# HDHD5 – Haloacid dehalogenase like hydrolase domain containing 5 in Sus scrofa [A0A5G2QYJ0]

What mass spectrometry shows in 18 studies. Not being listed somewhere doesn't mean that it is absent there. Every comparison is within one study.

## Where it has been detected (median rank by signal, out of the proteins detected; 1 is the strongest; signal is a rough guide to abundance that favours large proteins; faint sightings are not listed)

- right ventricle  no. 790 of 5000 (1 study)
- left ventricle  no. 810 of 5000 (1 study)
- heart left ventricle  no. 690 of 2400 (2 studies, 590 to 790)
- left atrium  no. 1200 of 5200 (1 study)
- heart  no. 650 of 1400 (1 study)
- right atrium  no. 1300 of 5200 (1 study)
- skeletal muscle  no. 1100 of 3000 (1 study)
- heart  no. 990 of 2400 (1 study)
- ileum  no. 1400 of 3300 (1 study)
- sperm  no. 980 of 1700 (1 study)
- anterior pituitary cells  no. 2000 of 6400 (1 study)
- granulosa cells  no. 1400 of 3100 (1 study)
- pancreatic ductal organoids  no. 2500 of 8300 (1 study)
- distal colon  no. 1900 of 3200 (1 study)
- liver  no. 2500 of 5600 (1 study)
- longissimus dorsi muscle  no. 2500 of 5100 (1 study)
- kidney  no. 2000 of 3300 (1 study)
- duodenum  no. 2200 of 3500 (1 study)
- pancreas  no. 3100 of 6500 (2 studies, 2700 to 3400)
- stomach pylorus  no. 2100 of 3000 (1 study)
- jejunum  no. 2400 of 3500 (1 study)
- caudate nucleus  no. 2900 of 5100 (1 study)
- lung  no. 4200 of 6100 (1 study)

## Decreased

- Duchenne muscular dystrophy model (DMD exon 52 deletion) vs wild type [skeletal muscle (tibialis cranialis) of 3.5-month-old pigs]: 2× (n=3)